**Effect of atrA overexpression on the proteome of a Streptomyces coelicolor A3(2) scbA deletion strain at 27 h**

AtrA is a TetR-family regulator in Streptomyces coelicolor that activates actII-orf4, the pathway-specific activator of the actinorhodin gene cluster. To see its wider influence, atrA was overexpressed in a scbA deletion background, which lacks gamma-butyrolactone signalling and coelimycin production, and compared with the same background carrying an empty vector. Both strains were grown for 27 hours on solid 79NG medium.

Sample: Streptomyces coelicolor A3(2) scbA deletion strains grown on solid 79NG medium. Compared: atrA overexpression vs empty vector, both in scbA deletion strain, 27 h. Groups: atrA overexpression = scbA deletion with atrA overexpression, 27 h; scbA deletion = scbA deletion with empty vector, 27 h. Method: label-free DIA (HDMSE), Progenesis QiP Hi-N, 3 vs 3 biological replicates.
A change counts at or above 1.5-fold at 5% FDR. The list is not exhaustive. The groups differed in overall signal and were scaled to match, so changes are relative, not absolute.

Of 1448 proteins tested, 199 were higher and 96 lower in “atrA overexpression” than in “scbA deletion”.

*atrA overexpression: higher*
SCO6134 (Regulatory protein): 1500x; SCO5073 (Oxidoreductase): 750x; SCO5074 (Dehydratase): 370x; SCO7568 (Regulatory protein): 220x; actII-3 (Putative membrane protein ActII-3): 130x; SCO1178 (DUF4440 domain-containing protein): 120x; actIII (Putative ketoacyl reductase): 81x; SCO5089 (Actinorhodin polyketide synthase acyl carrier protein): 52x; SCO5088 (Actinorhodin polyketide putative beta-ketoacyl synthase 2): 36x; SCO1571 (Pyridoxamine 5'-phosphate oxidase putative domain-containing protein): 33x.
ecaD1 (Oxidoreductase): 33x; SCO4633 (NAD(P)-binding domain-containing protein): 32x; SCO2695 (Sulfatase-modifying factor enzyme domain-containing protein): 30x; SCO5087 (Actinorhodin polyketide putative beta-ketoacyl synthase 1): 29x; ORF4 (Oxidoreductase): 27x; SCO4118 (TetR-family transcriptional regulator): 26x; SCO2478 (Reductase): 26x; actVA1 (Integral membrane protein): 24x; SCO4129 (Integral membrane protein): 23x; SCO1803 (Oxidoreductase): 22x.
actII-2 (Probable actinorhodin transporter): 20x; SCO4371 (DinB family protein): 15x; actVA5 (Hydrolase): 15x; SCO4585 (ABC transporter ATP-binding protein): 15x; actVA2 (Pyridoxamine 5'-phosphate oxidase putative domain-containing protein): 15x; actII-1 (Transcriptional regulatory protein): 15x; SCO4280 (Reductase): 15x; SCO0269 (Lantibiotic dehydratase): 14x; SCO0563 (WGR domain-containing protein): 14x; SCO5071 (Hydroxylacyl-CoA dehydrogenase): 13x.
SCO6821 (CTP synthase (glutamine hydrolyzing)): 13x; actVA6 (ABM domain-containing protein): 13x; SCO1909 (ABM domain-containing protein): 12x; actVA3 (Uncharacterized protein): 12x; SCO5072 (Hydroxylacyl-CoA dehydrogenase): 9.6x; SCO1319 (Membrane protein): 9.2x; SCO5090 (Actinorhodin polyketide synthase bifunctional cyclase/dehydratase): 8.7x; SCO1078 (LacI-family transcriptional regulator): 8.5x; actVA4 (Rhodanese domain-containing protein): 7.2x; SCO0392 (Methyltransferase): 6.2x.
SCO0396 (DUF4910 domain-containing protein): 5.9x; SCO6829 (Oxidoreductase): 5.5x; hpd (4-hydroxyphenylpyruvate dioxygenase): 5.1x; nuoD2 (NADH-quinone oxidoreductase subunit D 2): 4.4x; SCO7294 (Stress protein): 4.4x; eno2 (Enolase 2): 4.3x; SCO0727 (ATP-grasp domain-containing protein): 4.2x; SCO3577 (Ion-transporting ATPase): 4.2x; SCO3111 (ABC transport system ATP-binding protein): 3.8x; SCO1199 (Oxidoreductase): 3.8x.
pup (Prokaryotic ubiquitin-like protein Pup): 3.7x; actIV (Cyclase): 3.7x; SCO4914 (deoxyribose-phosphate aldolase): 3.4x; miaB (tRNA-2-methylthio-N(6)-dimethylallyladenosine synthase): 3.3x; argH (Argininosuccinate lyase): 3.2x; SCO4576 (Putative restriction endonuclease domain-containing protein): 3.2x; aroH (Phospho-2-dehydro-3-deoxyheptonate aldolase): 3.1x; SCO3072 (Amino acid hydrolase): 3.1x; SCO4076 (LSR2-like protein): 3.1x; gluD (Glutamate permease): 3.1x.
SCO1705 (Alcohol dehydrogenase (Zinc-binding)): 3.1x; pdxH (Pyridoxine/pyridoxamine 5'-phosphate oxidase): 3.1x; SCO6828 (Secreted protein): 3x; SCO5482 (Thioesterase family protein): 2.9x; pyc (Pyruvate carboxylase): 2.9x; SCO5204 (UPF0182 protein SCO5204): 2.9x; SCO5465 (Pyrroline-5-carboxylate reductase catalytic N-terminal domain-containing protein): 2.9x; paaA (Phenylacetic acid degradation protein PaaA): 2.9x; add2 (Adenosine deaminase 2): 2.8x; SCO2634 (DSBA-like thioredoxin domain-containing protein): 2.8x.
SCO7299 (Stress-inducible protein): 2.7x; mtnA (Methylthioribose-1-phosphate isomerase): 2.7x; SCO7205 (Hydrolase): 2.7x; paaC (Phenylacetic acid degradation protein PaaC): 2.6x; SCO6960 (DUF4916 domain-containing protein): 2.6x; katA (Catalase): 2.6x; SCO4912 (Aldehyde dehydrogenase): 2.6x; SCO3093 (Hydrolase): 2.5x; SCO6760 (Phytoene synthase): 2.5x; SCO6195 (Acetyl-coenzyme A synthetase): 2.5x.
sodF2 (Superoxide dismutase): 2.5x; SCO1422 (Membrane protein): 2.5x; SCO6423 (Lipoate-protein ligase): 2.5x; hemA (Glutamyl-tRNA reductase): 2.5x; paaB (Phenylacetic acid degradation protein PaaB): 2.4x; SCO2370 (DUF3052 domain-containing protein): 2.4x; SCO1952 (Nucleotide-binding protein SCO1952): 2.4x; tatA (Sec-independent protein translocase protein TatA): 2.4x; SCO6814 (ABC transport protein ATP-binding component): 2.3x; SCO5605 (Uncharacterized protein): 2.3x.
SCO6019 (Uncharacterized protein): 2.3x; SCO6862 (Uncharacterized protein): 2.3x; glgP (glycogen phosphorylase): 2.3x; SCO2915 (DUF2017 domain-containing protein): 2.3x; SCO1901 (Zinc-binding dehydrogenase): 2.3x; glpK2 (Glycerol kinase 2): 2.3x; SCO4916 (Phosphomannomutase): 2.3x; paaD (Phenylacetic acid degradation protein PaaD): 2.2x; aroA2 (3-phosphoshikimate 1-carboxyvinyltransferase 2): 2.2x; uppS1 (Isoprenyl transferase 1): 2.2x.
sodN (Superoxide dismutase [Ni]): 2.2x; SCO4584 (Membrane protein): 2.2x; dxs1 (1-deoxy-D-xylulose-5-phosphate synthase 1): 2.2x; SCO3228 (Glycolate oxidase): 2.1x; SCO6549 (Methyltransferase domain-containing protein): 2.1x; SCO4199 (Heparin-binding hemagglutinin): 2.1x; SCO2671 (Globin): 2.1x; SCO2004 (Formate dehydrogenase): 2.1x; actII-4 (Probable actinorhodin operon activatory protein): 2.1x; dut (Deoxyuridine 5'-triphosphate nucleotidohydrolase): 2.1x.
ilvB (Acetolactate synthase): 2.1x; SCO0383 (Glycosyltransferase subfamily 4-like N-terminal domain-containing protein): 2x; metE (5-methyltetrahydropteroyltriglutamate--homocysteine methyltransferase): 2x; uvrB (UvrABC system protein B): 2x; sodF1 (Superoxide dismutase [Fe-Zn] 1): 2x; SCO1085 (Acyltransferase): 2x; SCO3581 (GatB/YqeY domain-containing protein): 2x; SCO2513 (HTH cro/C1-type domain-containing protein): 2x; SCO2517 (Two-component system response regulator): 1.9x; SCO5169 (ATP-binding protein): 1.9x.
SCO0526 (Possible oxidoreductase): 1.9x; SCO3834 (3-Hydroxyacyl-CoA dehydrogenase): 1.9x; ilvN (Acetolactate synthase small subunit): 1.9x; pheS (Phenylalanine--tRNA ligase alpha subunit): 1.9x; SCO3791 (VWFA domain-containing protein): 1.9x; mutA (Methylmalonyll-CoA mutase): 1.9x; clpP1 (ATP-dependent Clp protease proteolytic subunit 1): 1.9x; SCO1839 (Transcriptional regulator): 1.9x; SCO2986 (Organic hydroperoxide resistance protein): 1.9x; pafA (Pup--protein ligase): 1.9x.
bkdB2 (Branched-chain alpha keto acid dehydrogenase E1 beta subunit): 1.9x; SCO6536 (SAM-dependent methyltransferase): 1.9x; pkaA (Serine/threonine-protein kinase PkaA): 1.8x; SCO3835 (Dehydrogenase): 1.8x; SCO4917 (Purine nucleoside phosphorylase): 1.8x; redY (RedY protein): 1.8x; SCO3866 (Methyltransferase FkbM domain-containing protein): 1.8x; SCO3823 (Quinone oxidoreductase): 1.8x; SCO1008 (HTH arsR-type domain-containing protein): 1.8x; SCO6660 (Glucose-6-phosphate dehydrogenase assembly protein OpcA): 1.8x.
SCO4884 (Lipoprotein): 1.8x; pyrD (Dihydroorotate dehydrogenase (quinone)): 1.8x; rnc (Ribonuclease 3): 1.8x; SCO2237 (Lyase): 1.8x; SCO2122 (Phospholipid/glycerol acyltransferase domain-containing protein): 1.8x; SCO1340 (DinB family protein): 1.8x; SCO3188 (Purine nucleoside phosphorylase): 1.8x; SCO5398 (VOC domain-containing protein): 1.8x; SCO1366 (Transcription regulator PadR N-terminal domain-containing protein): 1.7x; SCO3977 (Protease (Putative secreted protein)): 1.7x.
bldD (DNA-binding protein): 1.7x; SCP1.199c (Secreted esterase): 1.7x; murB (UDP-N-acetylenolpyruvoylglucosamine reductase): 1.7x; nuoG (NADH-quinone oxidoreductase subunit G): 1.7x; SCO7481 (Co-chaperone DjlA N-terminal domain-containing protein): 1.7x; SCO6201 (Glyoxylate carboligase): 1.7x; SCO3407 (Zinc-dependent metalloprotease): 1.7x; SCO2167 (F0F1 ATP synthase): 1.7x; rsmA (Ribosomal RNA small subunit methyltransferase A): 1.7x; cutR (Transcriptional regulatory protein CutR): 1.7x.
SCO3578 (Ion-transporting ATPase): 1.7x; desR (DmdR1 protein): 1.7x; SCO1453 (Luciferase-like domain-containing protein): 1.7x; SCO0315 (Decarboxylase): 1.7x; rbpA (RNA polymerase-binding protein RbpA): 1.7x; SCO3582 (Secreted protein): 1.7x; argG (Argininosuccinate synthase): 1.7x; SCO5161 (Polymerase/histidinol phosphatase N-terminal domain-containing protein): 1.7x; SCO1604 (Mini-circle uncharacterized 19.1 kDa protein): 1.7x; clpP2 (ATP-dependent Clp protease proteolytic subunit 2): 1.6x.
argF (Ornithine carbamoyltransferase): 1.6x; SCO2008 (Branched chain amino acid binding protein): 1.6x; bkdA2 (E1-alpha branched-chain alpha keto acid dehydrogenase): 1.6x; SCO1082 (Electron transfer flavoprotein_ beta subunit): 1.6x; xyoA (Alditol oxidase): 1.6x; hmgA (Homogentisate 1,2-dioxygenase): 1.6x; SCO1262 (GntR-family transcriptional regulator): 1.6x; SCO1647 (Proteasome accessory factor PafA2): 1.6x; SCO1792 (Putative 3-methyladenine DNA glycosylase): 1.6x; SCO1080 (HpcH/HpaI aldolase/citrate lyase domain-containing protein): 1.6x.
SCO7072 (DhaL domain-containing protein): 1.6x; SCO5028 (ATP-binding protein): 1.6x; metZ (Methyltransferase): 1.6x; SCO5199 (Zinc-dependent metalloprotease): 1.6x; SCO4436 (Lyase): 1.6x; SCO5312 (Pyridoxamine 5'-phosphate oxidase putative domain-containing protein): 1.6x; guaB2 (Inosine monophosphate dehydrogenase): 1.6x; ngcE (Diacetylchitobiose binding protein NgcE): 1.6x; bkdC2 (Dihydrolipoamide acetyltransferase component of pyruvate dehydrogenase complex): 1.5x; SCO2262 (Oxidoreductase): 1.5x.
SCO4984 (Aminotransferase): 1.5x; SCO5464 (SCO5464 protein ( SC3D11.21protein )): 1.5x; SCO4792 (Two-component system DNA-binding response regulator): 1.5x; SCO7536 (Integral membrane protein): 1.5x; pkaH (non-specific serine/threonine protein kinase): 1.5x; prsH (Anti-sigma factor): 1.5x; SCO7617 (SAM-dependent methyltransferase): 1.5x; SCO6198 (Secreted protein): 1.5x; SCO0608 (Regulatory protein): 1.5x.

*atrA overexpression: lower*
SCO4301 (DNA-binding protein): 1100x; nagE2 (PTS system N-acetylglucosamine-specific EIIC component): 17x; SCO0198 (UspA domain-containing protein): 14x; SCO1395 (MutT-like protein): 9.2x; SCO2883 (Cytochrome P450): 7.1x; SCO3476 (Short-chain dehydrogenase): 6.6x; SCO0199 (Alcohol dehydrogenase): 6.2x; SCO4258 (Hydrolytic protein): 4.8x; pccB (Propionyl-CoA carboxylase complex B subunit): 4.6x; SCE29.0 (Hydrolase): 4.3x; SCO3249 (Acyl carrier protein): 4.2x; SCO4256 (Hydrolytic protein): 3.9x; SCO0200 (UspA domain-containing protein): 3.5x; SCO2884 (Cytochrome P450): 3.5x; cvnC1 (DUF742 domain-containing protein): 3.4x; fabH2 (Beta-ketoacyl-[acyl-carrier-protein] synthase III 2): 3.4x; SCO3218 (MbtH-like domain-containing protein): 3.1x; SCO3479 (Beta-galactosidase): 3x; SCO4246 (Gp5/Type VI secretion system Vgr protein OB-fold domain-containing protein): 2.8x; SCO3486 (3,6-anhydro-alpha-L-galactose dehydrogenase): 2.7x; SCO1774 (Regulatory protein): 2.6x; SCO4245 (IraD/Gp25-like domain-containing protein): 2.6x; SCO3480 (3,6-anhydro-alpha-L-galactonate cycloisomerase): 2.6x.
ptsI (Phosphoenolpyruvate-protein phosphotransferase): 2.6x; SCO4244 (Baseplate protein J-like domain-containing protein): 2.5x; SCO4253 (Phage tail sheath family protein): 2.4x; SCO3478 (Dehydrogenase): 2.3x; SCO4242 (Membrane protein): 2.2x; sti1 (Subtilase-type protease inhibitor): 2.1x; SCO2837 (Secreted protein): 2.1x; SCO5679 (Aldehyde dehydrogenase): 2x; SCO3485 (LacI-family transcriptional regulator): 2x; nuoC (NADH-quinone oxidoreductase subunit C): 2x; cvnB1 (Roadblock/LAMTOR2 domain-containing protein): 2x; SCO3481 (Glycosyl hydrolase): 2x; SCO4252 (Phage tail protein): 2x; SCO3474 (Sugar kinase): 1.9x; SCO4990 (RidA family protein): 1.9x; guaB (Inosine-5'-monophosphate dehydrogenase): 1.9x; desC (Lysine N-acyltransferase MbtK): 1.9x; SCO3484 (Secreted sugar-binding protein): 1.9x; psd (Phosphatidylserine decarboxylase proenzyme): 1.8x; SCO6752 (Integral membrane transferase): 1.8x; SCO0957 (Oxidoreductase): 1.8x; SCO3761 (Uncharacterized protein): 1.8x; SCO1566 (Acyltransferase): 1.8x.
cvnD5 (ATP/GTP-binding protein): 1.8x; SCO5293 (Oxygenase subunit): 1.8x; msiK (Diacetylchitobiose uptake system ATP-binding protein MsiK): 1.8x; SCO4498 (Proton transport protein): 1.8x; SCO3229 (4-hydroxyphenylpyruvic acid dioxygenase): 1.7x; SCO5140 (Cytokinin riboside 5'-monophosphate phosphoribohydrolase): 1.7x; SCO7467 (Prenyltransferase): 1.7x; SCO5982 (Regulator): 1.7x; SCO0929 (SAM-dependent methyltransferase): 1.7x; SCO6124 (Uncharacterized protein): 1.7x; hisS (Histidine--tRNA ligase): 1.7x; glnA (Glutamine synthetase): 1.7x; gabT (4-aminobutyrate aminotransferase): 1.7x; SCO4165 (DUF1416 domain-containing protein): 1.7x; cvnD12 (Conserved ATP/GTP-binding protein): 1.7x; SCO4091 (DNA-binding protein): 1.7x; SCH1029c1 (Aldose 1-epimerase): 1.7x; SCO2831 (Probable amino acid ABC transporter protein_ ATP-binding component): 1.6x; fabH3 (Beta-ketoacyl-[acyl-carrier-protein] synthase III 3): 1.6x; purB (Adenylosuccinate lyase): 1.6x; SCO2494 (Pyruvate_ phosphate dikinase): 1.6x; SCO3353 (Uncharacterized protein): 1.6x; redH (Phosphoenolpyruvate-utilizing enzyme): 1.6x.
nusB (Transcription antitermination protein NusB): 1.6x; leuA (2-isopropylmalate synthase): 1.6x; SCO6225 (Secreted protein): 1.6x; glmS (Glutamine--fructose-6-phosphate aminotransferase [isomerizing]): 1.6x; desD (Uncharacterized protein): 1.6x; cvnD13 (ATP/GTP-binding protein): 1.6x; sdaA (L-serine dehydratase): 1.6x; cvnD2 (ATP/GTP binding protein): 1.6x; cvnB2 (Roadblock/LAMTOR2 domain-containing protein): 1.6x; folD (Bifunctional protein FolD): 1.6x; cvnA1 (histidine kinase): 1.6x; SCO3766 (Sporulation protein): 1.6x; SCO3244 (Secreted protein): 1.6x; redI (Methyltransferase): 1.5x; SCO4732 (Membrane protein): 1.5x; cdaPS3 (CDA peptide synthetase III): 1.5x; SCO1773 (Alanine dehydrogenase): 1.5x; SCO6310 (Cytochrome P450): 1.5x; SCO5519 (proline dehydrogenase): 1.5x; SCO2267 (Probable heme oxygenase): 1.5x; cvnB12 (Roadblock/LAMTOR2 domain-containing protein): 1.5x; atpH (ATP synthase subunit delta): 1.5x; SCO2769 (Acetolactate synthase): 1.5x.
SCO4829 (Oxidoreductase): 1.5x; SCO2270 (Membrane protein): 1.5x; SCO5711 (Riboflavin biosynthesis protein): 1.5x; rpsR1 (Small ribosomal subunit protein bS18A): 1.5x.

Many of the largest rises are in actinorhodin cluster proteins: the ActII transporter and regulator proteins, ActIII ketoreductase, the polyketide synthase ketosynthases and acyl carrier protein, ActVA proteins and the ActVI-region proteins SCO5073 and SCO5074. The falls include enzymes of agar breakdown such as 3,6-anhydro-alpha-L-galactose dehydrogenase and beta-galactosidase, and a cluster of phage tail-like proteins from SCO4242 to SCO4258. AtrA itself was not measurably higher.